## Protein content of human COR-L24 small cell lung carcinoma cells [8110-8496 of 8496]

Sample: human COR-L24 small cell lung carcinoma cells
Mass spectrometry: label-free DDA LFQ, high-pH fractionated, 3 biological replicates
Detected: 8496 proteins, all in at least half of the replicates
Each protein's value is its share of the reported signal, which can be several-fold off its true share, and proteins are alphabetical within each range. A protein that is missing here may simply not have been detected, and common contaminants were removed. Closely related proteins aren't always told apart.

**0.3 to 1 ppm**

ABRAXAS1
ACVR2B
ADAM22
ADCK5
ADRA2C
AHCYL2
ALG14
AMMECR1
ANKRD11
ANKS1B
ANO1
AP5M1
ARHGAP31
ARHGAP36
ARHGAP8
ARMC7
ASB1
ASB3
ATG4C
ATXN7L2
ATXN7L3
B4GALT7
BCL11A
BRCA2
BST2
BTBD10
BTBD7
BTRC
C17orf100
C18orf21
C19orf12
C1D
C1orf174
C2CD4C
CA11
CCDC112
CCDC149
CCDC15
CCDC167
CCDC71
CCDC71L
CCDC92
CCDC9B
CCNQ
CCSER2
CDAN1
CDC25B
CENPL
CENPS
CEP20
CERCAM
CERS5
CFAP410
CFB
CGREF1
CHCHD4
CHRM3
CHST7
CIAO3
CIROP
CLEC3A
CLN5
CLN8
CLUL1
CMC2
CNTNAP3
COL18A1
COL26A1
COL9A1
COP1
COX19
CPXM1
CRCP
CTDSP1
CYP2J2
DENND1A
DESI1
DFFB
DIS3L
DLX5
DMPK
DNAJB9
DPP6
DPY19L3
DSTYK
DYNC2I2
DZIP3
EBF3
EEF1AKMT4
EFHC2
ELK1
EPHA5
EVA1C
FAM76B
FBXO28
FBXO5
FBXO9
FOXG1
FOXJ2
FRMD4A
FRS2
GAREM1
GBA2
GFER
GFOD1
GGACT
GPRIN2
GRM6
GTDC1
GUCD1
GZMM
HLA-DQB1
HOXB13
HOXD8
HS3ST6
ICE1
INPP5A
IPP
IQCE
IRS2
ITGB1BP1
KALRN
KAZN
KCNK1
KCNS2
KCTD14
KDM8
KIAA0319
KIAA0513
KIAA1191
KIF24
KITLG
KLF12
LAMB2
LARGE1
LCMT2
LENG9
LFNG
LGALS7
LIN7B
LIX1L
LRIG3
LRRC7
LTO1
LYRM2
LYSMD3
MAGI3
MANBAL
MANEA
MAP7D3
MAPK6
MARCHF11
MARCHF9
MGP
MIB2
MIEF1
MLLT3
MR1
MRFAP1L2
MRTFA
MTERF1
MTMR8
MTSS2
NATD1
NBPF9/NBPF8/NBPF10/…
NCAN
NDST2
NEIL1
NEIL2
NEK2
NEUROD2
NFATC3
NIPA1
NKAPD1
NME6
NOS2
NRXN2
NTNG2
NUDT8
NUFIP1
NYAP2
OXNAD1
PAN3
PAQR4
PDLIM2
PDLIM4
PDSS2
PERP
PEX11G
PHETA2
PIGA
PITX2
PLA2G3
PLEKHM2
PLPPR1
PLTP
PNMA6A
PPP2R3A
PRKCH
PRKRIP1
PRMT7
PTPRO
PTTG1
PXDC1
PXDNL
RAB28
RAB30
RAD51B
RBBP8
RBM41
RFXANK
RIBC2
RIGI
RIMS4
RMDN2
RNF146
RNF34
RPUSD4
SAC3D1
SC5D
SCAND1
SECISBP2
SEMA3E
SERAC1
SETMAR
SH2D4A
SH3YL1
SHROOM1
SIK3
SIRT7
SLBP
SLC22A23
SLC25A30
SLC25A51
SLC26A6
SLC31A1
SLC32A1
SLC35A5
SLC38A7
SLC39A7
SLC6A11
SLC6A6
SLC7A8
SMDT1
SMIM13
SMPD2
SMPDL3A
SNPH
SNRNP35
SNX24
SOX15
SRD5A1
SRD5A3
SRRD
SRSF8
ST3GAL3
STARD4
STOML1
SUV39H1
SYN3
SYNE3
SYNE4
TADA2A
TAF12
TBC1D16
TBC1D8B
TBL1Y
TCEANC2
TCERG1L
TEPSIN
TFAP2B
TFAP2D
TFDP2
TGFB1
THSD4
TIMM8B
TLE2
TMBIM1
TMCO6
TMEM108
TMEM143
TMEM160
TMEM163
TMEM198
TMEM223
TMEM38A
TNFRSF11A
TNKS2
TOMM40L
TOX2
TRAF3
TRAF4
TRAF5
TRAPPC14
TRIM13
TRIM45
TSPAN7
TTC31
TUB
TUBE1
TUT7
TWNK
UNC13B
UPRT
USP31
UVSSA
VSTM4
WDFY2
WDR24
WFDC2
WNT5A
WWP1
XK
YAF2
YY2
ZBTB14
ZFP62
ZFYVE28
ZNF184
ZNF268
ZNF48
ZNF639
ZNF664
ZNF672
ZNF746
ZNF813/ZNF761
ZNF827
ZRANB3
ZSCAN20

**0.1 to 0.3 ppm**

AADAT
ABTB1
AMER3
ARHGEF35
BBS2
BTBD2
C1orf21
C2orf72
CINP
CROT
DTX4
FAHD2B
FAM117A
FAM53C
FBN2
FBXO10
GABBR2
GNB5
HUNK
ILDR1
IQSEC2
KLF4
LETM2
LOXL1
LRRN3
LSM5
MAP3K11
MFSD9
MLKL
MTRF1L
NOTCH1
NRG1
OTUD5
POC1A
POLR3H
RAB11FIP3
RNFT1
S1PR5
SESN3
SGPP2
SLC18B1
SLC2A10
SPIDR
SPIN3
ST6GALNAC4
TCEAL8
TET1
TET3
TINF2
TRAK1
TSGA10IP
TSPYL4
TTC7A
TWIST2/TWIST1
VCPKMT
ZBTB3

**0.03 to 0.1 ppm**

BHLHE41
NRGN